Oryza sativa Os08g0490600 – Os08g0490600 protein

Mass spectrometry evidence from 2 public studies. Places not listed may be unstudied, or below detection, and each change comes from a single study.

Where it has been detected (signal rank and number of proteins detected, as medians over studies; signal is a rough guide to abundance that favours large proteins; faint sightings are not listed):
seed; #3400 of 6000 (1 study)
leaf; #4600 of 7800 (1 study)

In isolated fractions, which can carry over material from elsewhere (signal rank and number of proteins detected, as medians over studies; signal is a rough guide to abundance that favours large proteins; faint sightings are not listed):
shoot, extracellular vesicles; #1100 of 3900 (1 study)